**Homo sapiens WFS1 – Wolframin [O76024] (entries 1 to 237 of 711)**

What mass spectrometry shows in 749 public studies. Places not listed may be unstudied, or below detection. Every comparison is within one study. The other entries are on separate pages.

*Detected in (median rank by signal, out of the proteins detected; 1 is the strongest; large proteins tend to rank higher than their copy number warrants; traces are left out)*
* oocytes: rank 260 of 1900 (1 study)
* pancreatic neuroendocrine neoplasm: rank 520 of 7000 (1 study)
* entorhinal cortex: rank 550 of 4800 (1 study)
* pancreatic β-like cell spheroids: rank 410 of 2400 (1 study)
* testis: rank 660 of 5700 (1 study)
* MRC-5 cells (Homo sapiens with Simian adenovirus Y25 with Severe acute respiratory syndrome coronavirus 2): rank 670 of 5900 (1 study)
* Huh7 cells (Homo sapiens with Severe acute respiratory syndrome coronavirus 2): rank 780 of 7600 (1 study)
* anterior lens capsule: rank 720 of 5500 (1 study)
* Huh7 cells (Homo sapiens with SARS coronavirus): rank 800 of 6500 (1 study)
* placenta barrier model: rank 840 of 7000 (1 study)
* iris: rank 550 of 2800 (1 study)
* Huh7 cells (Homo sapiens with MERS coronavirus): rank 870 of 6900 (1 study)
* Purkinje cells: rank 620 of 3400 (1 study)
* NCI-H929 cells: rank 990 of 8500 (1 study)
* 2-cell embryo: rank 860 of 6100 (1 study)
* RC-K8 cells: rank 1000 of 7800 (1 study)
* differentiated neurons: rank 680 of 3200 (1 study)
* liver sinusoidal endothelial cells: rank 990 of 6800 (1 study)
* substantia nigra: rank 830 of 4800 (3 studies, 580 to 1700)
* MCF7-TR cells: rank 680 of 3100 (1 study)
* germinal vesicle oocytes: rank 950 of 6000 (1 study)
* mesangial cells: rank 1000 of 6800 (1 study)
* perirhinal cortex: rank 890 of 4900 (1 study)
* MCF7 and T47D cells: rank 1100 of 7400 (1 study)
* MDA-MB-231-LM2 cells: rank 990 of 5600 (1 study)
* Huh7 cells: rank 1100 of 7000 (12 studies, middle half 810 to 2100)
* small airway: rank 690 of 2600 (1 study)
* proximal tubular epithelial cells: rank 1100 of 6400 (1 study)
* retinal pigment epithelium: rank 1200 of 7100 (1 study)
* blood outgrowth endothelial cells: rank 1300 of 8300 (1 study)
* NCI-H1568 cells: rank 1200 of 7200 (1 study)
* HFFF2 cells (Homo sapiens with Human betaherpesvirus 5): rank 1200 of 6800 (1 study)
* visceral adipose tissue: rank 700 of 2300 (1 study)
* PEO1 cells: rank 1200 of 6300 (1 study)
* TT cells: rank 1400 of 8100 (1 study)
* tumor: rank 1200 of 6200 (1 study)
* CA1 region of hippocampus: rank 1100 of 5300 (1 study)
* cardiac endothelial cells: rank 1400 of 8400 (1 study)
* liver endothelial cells: rank 1400 of 8400 (1 study)
* lung endothelial cells: rank 1400 of 8500 (1 study)
* H4 cells: rank 1100 of 5100 (1 study)
* GAMG cells: rank 1300 of 7000 (2 studies, 1100 to 1500)
* MRC-5 cells: rank 1100 of 4700 (2 studies, 610 to 1500)
* bile duct: rank 1100 of 4600 (1 study)
* adipocytes: rank 960 of 3700 (2 studies, 770 to 1200)
* LS1034 cells: rank 1400 of 7900 (1 study)
* thoracic aorta: rank 1400 of 6800 (1 study)
* ERα-CALUX cells: rank 1100 of 4700 (1 study)
* prefrontal cortex: rank 1500 of 8500 (1 study)
* astrocytes: rank 1300 of 5600 (1 study)
* HCCLM3 cells: rank 1300 of 5800 (1 study)
* enteroids: rank 1400 of 6300 (1 study)
* SW480 and SW620 cells: rank 1000 of 3700 (1 study)
* BT-20 cells: rank 1300 of 6000 (2 studies, 670 to 2000)
* placental villi (Homo sapiens with Zika virus): rank 980 of 3200 (1 study)
* placental villi: rank 990 of 3200 (1 study)
* SNU-423 cells: rank 1400 of 6600 (1 study)
* endothelial colony forming cells: rank 1600 of 8300 (1 study)
* right atrium: rank 1300 of 5200 (2 studies, 1100 to 1500)
* HFF-1 cells (Homo sapiens with Human betaherpesvirus 5): rank 1300 of 5100 (1 study)
* SW480 cells: rank 1500 of 6900 (7 studies, 810 to 3500)
* RCC4 cells: rank 1500 of 6300 (1 study)
* heart left ventricle: rank 1400 of 5500 (3 studies, 1100 to 2300)
* ovary: rank 1100 of 3600 (2 studies)
* right atrial appendage: rank 1200 of 3900 (1 study)
* fibroblasts (Homo sapiens with Murine respirovirus): rank 1600 of 7300 (1 study)
* N/TERT-1 keratinocytes: rank 1500 of 6900 (1 study)
* H1299 cells: rank 1600 of 7500 (2 studies, 1500 to 1700)
* Hs 578T cells: rank 1400 of 5800 (1 study)
* OV231 cells: rank 1600 of 7200 (1 study)
* nasal mucosa: rank 1200 of 4000 (1 study)
* neuroepithelial stem cells: rank 1100 of 3200 (1 study)
* olfactory bulb: rank 1100 of 3300 (1 study)
* kidney endothelial cells: rank 1700 of 8500 (1 study)
* WI-38 cells: rank 950 of 2500 (1 study)
* epithelium overlying fibroblastic foci: rank 960 of 2500 (1 study)
* hepatic stellate cells: rank 1500 of 6400 (1 study)
* left atrium: rank 1400 of 5300 (1 study)
* colorectal cancer organoids: rank 1500 of 6200 (3 studies, 900 to 2000)
* astrocytes (Homo sapiens with Severe acute respiratory syndrome coronavirus 2): rank 1400 of 5600 (1 study)
* astrocytes (Homo sapiens with Human immunodeficiency virus 1 with Severe acute respiratory syndrome coronavirus 2): rank 1400 of 5600 (1 study)
* mural thrombus: rank 810 of 1700 (1 study)
* LM2 cells: rank 1700 of 7400 (1 study)
* cultured cancer cells: rank 1800 of 8300 (1 study)
* HFFF-TERT fibroblasts (Homo sapiens with Human betaherpesvirus 5): rank 1700 of 7000 (2 studies, 1200 to 2100)
* temporal cortex: rank 1400 of 4800 (2 studies, 1200 to 1500)
* craniopharyngioma: rank 1200 of 3600 (1 study)
* fibroblasts (Homo sapiens with Human betaherpesvirus 5): rank 1700 of 6900 (1 study)
* pancreatic islets: rank 1500 of 5200 (2 studies, 1200 to 1700)
* HepG2 cells: rank 1600 of 6200 (19 studies, middle half 1300 to 2000)
* T47D cells: rank 1500 of 5700 (4 studies, 750 to 2200)
* iPSC-derived astrocytes (Homo sapiens with JC polyomavirus): rank 1800 of 7600 (1 study)
* dermal lymphatic endothelial cells: rank 1400 of 4600 (1 study)
* gingival fibroblasts (Homo sapiens with Human alphaherpesvirus 1): rank 1500 of 5200 (1 study)
* 1BR3-hTERT cells: rank 1800 of 7400 (1 study)
* SW620 cells: rank 1700 of 6700 (4 studies, 1100 to 1800)
* lung alveoli: rank 840 of 1700 (1 study)
* dermal microvascular endothelial cells: rank 1700 of 6700 (2 studies, 450 to 2900)
* granulosa cells: rank 1300 of 4000 (4 studies, 1000 to 1400)
* heart: rank 1300 of 4200 (3 studies, 1300 to 1400)
* HFFF-TERT fibroblasts (Homo sapiens with human cytomegalovirus): rank 1600 of 5800 (1 study)
* honeycomb cyst airway: rank 1200 of 3500 (1 study)
* SU.86.86 cells: rank 1900 of 7900 (1 study)
* left atrial appendage: rank 980 of 2200 (1 study)
* SGBS preadipocytes: rank 1100 of 2600 (1 study)
* Hep3B2.1-7 cells: rank 1700 of 6600 (1 study)
* brain microvascular endothelial cells: rank 1500 of 4900 (5 studies, 1400 to 2100)
* subcutaneous adipose tissue: rank 1400 of 3900 (2 studies, 610 to 2100)
* SaOS-2 cells: rank 1800 of 7000 (1 study)
* fibroblasts (Homo sapiens with human cytomegalovirus): rank 1800 of 6600 (1 study)
* iPSC-derived astrocytes: rank 1800 of 6800 (4 studies, 1100 to 3800)
* mature monocyte-derived dendritic cells (Homo sapiens with human herpesvirus 2): rank 1400 of 3800 (1 study)
* hippocampus: rank 1500 of 4800 (3 studies, 1300 to 2700)
* KYSE-270 cells: rank 2000 of 8300 (1 study)
* alveoli: rank 820 of 1400 (1 study)
* brain endothelial cells: rank 2000 of 8500 (1 study)
* foreskin fibroblasts: rank 1600 of 4900 (2 studies, 1500 to 1600)
* induced hepatocytes: rank 1700 of 5900 (1 study)
* lung airway cells: rank 870 of 1500 (1 study)
* lung microvascular endothelial cells: rank 1500 of 4600 (1 study)
* NCI-H23 cells: rank 1800 of 6100 (2 studies, 1300 to 2300)
* HFFF2 cells: rank 1900 of 6700 (1 study)
* Calu-3 cells: rank 2000 of 7400 (2 studies, 1800 to 2100)
* urinary bladder: rank 1600 of 4600 (1 study)
* kidney tubular epithelial cells: rank 2200 of 9200 (1 study)
* 293T cells (Homo sapiens with Severe acute respiratory syndrome coronavirus 2): rank 2000 of 7600 (1 study)
* glioblastoma cells: rank 1900 of 6800 (4 studies, 960 to 2500)
* Huh7 cells (Homo sapiens with Dengue virus): rank 1000 of 1800 (1 study)
* KM12L4a cells: rank 1800 of 5600 (1 study)
* 293T cells: rank 2100 of 7600 (1 study)
* LS180 cells: rank 2500 of 11000 (1 study)
* PNT1A cells: rank 1800 of 5300 (1 study)
* synovial membrane: rank 2000 of 7000 (1 study)
* iPSC-derived neural cells: rank 2200 of 8300 (1 study)
* meibomian gland carcinoma cells: rank 1500 of 3800 (1 study)
* KURAMOCHI cells: rank 1800 of 5100 (1 study)
* intestinal epithelial cell monolayers: rank 1800 of 5500 (1 study)
* cancer-associated fibroblasts: rank 2000 of 6700 (2 studies, 1300 to 2800)
* iPSC-derived retinal pigment epithelium: rank 2200 of 7600 (1 study)
* lung: rank 1600 of 4000 (8 studies, middle half 1500 to 2000)
* patient-derived tumoroids: rank 2000 of 6600 (1 study)
* bone marrow plasma cells: rank 1800 of 4900 (2 studies, 1100 to 2500)
* endothelial cells: rank 1600 of 4300 (1 study)
* Huh7 cells (Homo sapiens with Poliovirus): rank 1100 of 1800 (1 study)
* glioma stem cells: rank 2100 of 7000 (3 studies, 1600 to 4300)
* HFFF-TERT fibroblasts: rank 2100 of 6900 (2 studies, 2000 to 2200)
* olfactory mucosa: rank 1500 of 3300 (1 study)
* aortic endothelial cells: rank 2000 of 6100 (2 studies, 1200 to 2800)
* temporal artery: rank 1600 of 4200 (1 study)
* trophoblast stem cells: rank 1800 of 5200 (2 studies, 1300 to 2300)
* BJ fibroblasts: rank 1300 of 2500 (1 study)
* Mast97 cells: rank 2400 of 8700 (1 study)
* DU145 cells: rank 2000 of 6200 (2 studies, 1700 to 2400)
* iPSC-derived cardioids: rank 1700 of 4600 (1 study)
* HFFF-TERT fibroblasts (Homo sapiens with Vaccinia virus): rank 2200 of 6900 (2 studies, 2100 to 2200)
* LX-2 cells: rank 2200 of 7300 (2 studies, 1800 to 2700)
* BT12 cells: rank 1300 of 2400 (1 study)
* Calu-3 cells (Homo sapiens with Severe acute respiratory syndrome coronavirus 2): rank 2300 of 7400 (3 studies, 2200 to 3700)
* HMC3 cells: rank 2400 of 8100 (2 studies, 1900 to 2800)
* hTERT RPE-1 cells: rank 2300 of 7800 (2 studies, 2100 to 2600)
* Caco-2 cells: rank 2200 of 6800 (3 studies, 1700 to 3200)
* LNCaP cells: rank 2100 of 6000 (7 studies, 940 to 4100)
* MCF-7 cells: rank 2100 of 6100 (20 studies, middle half 1700 to 3200)
* Tig120 fibroblasts: rank 1600 of 3500 (1 study)
* KGN cells: rank 1700 of 4100 (1 study)
* Huh7 cells (Homo sapiens with Zika virus): rank 1100 of 1800 (1 study)
* interventricular septum: rank 2000 of 5400 (1 study)
* mesenchymal stem cells: rank 1900 of 4800 (4 studies, 1500 to 2900)
* NCI-H2030 cells: rank 2000 of 5600 (2 studies, 1300 to 2700)
* Flp-In T-REx 293 cells: rank 2500 of 8300 (1 study)
* meninges: rank 1300 of 2400 (1 study)
* ARPE-19 cells: rank 2200 of 6600 (2 studies, 2100 to 2300)
* infrarenal aorta: rank 1300 of 2300 (1 study)
* thyroid: rank 1200 of 1900 (1 study)
* cultured adipocytes: rank 2100 of 6000 (1 study)
* MFM223 and MDA-MB-231 cells: rank 2300 of 6900 (1 study)
* AC16 cells (Homo sapiens with Severe acute respiratory syndrome coronavirus 2): rank 1800 of 4400 (1 study)
* dermal fibroblasts: rank 2100 of 5700 (9 studies, middle half 1900 to 2400)
* femoral artery: rank 1700 of 3600 (1 study)
* glomerulus: rank 1200 of 1900 (3 studies, 690 to 2100)
* appendix: rank 1200 of 2000 (1 study)
* trigeminal ganglion: rank 1300 of 2300 (1 study)
* adrenal gland: rank 2300 of 6900 (2 studies, 2100 to 2600)
* HUVEC: rank 2300 of 6500 (5 studies, 1100 to 2600)
* DLD-1 cells: rank 2100 of 5600 (6 studies, 1200 to 5200)
* brain: rank 1900 of 4700 (5 studies, 1200 to 2300)
* NCI-H1975 cells: rank 2500 of 7900 (1 study)
* HFE145 cells: rank 1400 of 2400 (1 study)
* PC-3 cells: rank 2200 of 5800 (10 studies, middle half 1800 to 2200)
* breast: rank 2300 of 6600 (2 studies, 1700 to 2900)
* midbrain organoids: rank 2200 of 6300 (1 study)
* C-28/I2 cells: rank 1800 of 3800 (1 study)
* MDA-MB-231 cells: rank 2100 of 5200 (20 studies, middle half 1900 to 3100)
* HepAD38 cells: rank 1900 of 4400 (1 study)
* breast tumor: rank 1900 of 4600 (5 studies, 1600 to 2800)
* right ventricle myocardium: rank 1500 of 2600 (1 study)
* iPSC-derived endothelial cells: rank 2400 of 6700 (1 study)
* skeletal muscle: rank 2000 of 5100 (1 study)
* Ishikawa cells: rank 2400 of 6800 (1 study)
* iPSC-derived cardiomyocytes: rank 2300 of 6300 (4 studies, 1900 to 3200)
* CHME3 cells: rank 1800 of 3800 (1 study)
* A549 cells (Homo sapiens with Influenza A virus): rank 2700 of 8800 (2 studies, 1700 to 3700)
* valve interstitial cells: rank 2500 of 7600 (1 study)
* left ventricle: rank 2100 of 5000 (5 studies, 1300 to 2200)
* PSN1 cells: rank 2800 of 8900 (1 study)
* NB1 cells: rank 2700 of 8300 (2 studies, 1800 to 3600)
* colon organoids: rank 2200 of 5400 (2 studies, 2100 to 2200)
* mitral valve: rank 1600 of 3000 (1 study)
* HFF-1 cells: rank 2200 of 5400 (3 studies, 1600 to 2200)
* cytotrophoblast progenitor cells: rank 1600 of 2900 (1 study)
* Panc-1 cells: rank 2400 of 6600 (5 studies, 900 to 3000)
* monocyte-derived macrophages: rank 2100 of 5100 (2 studies, 1500 to 2800)
* ES-2 cells: rank 2100 of 4800 (1 study)
* MDA-MB-435 cells: rank 1400 of 2000 (1 study)
* monocyte-derived mature dendritic cells (Homo sapiens with Human alphaherpesvirus 2): rank 1900 of 3900 (1 study)
* glioblastoma stem cells: rank 1500 of 2500 (1 study)
* neural stem cells: rank 2800 of 8400 (2 studies, 2500 to 3100)
* LNCaP AI cells: rank 2500 of 6700 (1 study)
* 22Rv1 cells: rank 2400 of 6200 (2 studies, 2300 to 2500)
* pericytes: rank 2500 of 6500 (1 study)
* Huh-7 Lunet cells: rank 1600 of 2700 (1 study)
* cerebral cortex: rank 2300 of 5500 (4 studies, 2100 to 2400)
* ovarian carcinoma: rank 2000 of 4400 (1 study)
* nasal epithelium ALI culture: rank 2000 of 4300 (1 study)
* A549 cells (Homo sapiens with Simian adenovirus Y25 with Severe acute respiratory syndrome coronavirus 2): rank 2500 of 6400 (1 study)
* breast cell lines: rank 1500 of 2300 (1 study)
* metastatic pancreatic ductal adenocarcinoma tumor: rank 2600 of 7000 (1 study)
* brainstem: rank 2000 of 4000 (1 study)
* HT-29 cells: rank 2700 of 7500 (5 studies, 1300 to 4400)
* white matter: rank 2300 of 5200 (2 studies, 2100 to 2500)
* OVCAR-3 cells: rank 2900 of 8700 (2 studies, 2100 to 3700)
* aortic smooth muscle cells: rank 2300 of 5300 (1 study)
* pancreatic stroma: rank 2300 of 5300 (1 study)
* OVSAHO cells: rank 2200 of 5000 (1 study)
* Capan-2 cells: rank 2200 of 4900 (1 study)
* kidney tubules: rank 2200 of 5000 (1 study)
* OPM-2 cells: rank 2800 of 8100 (1 study)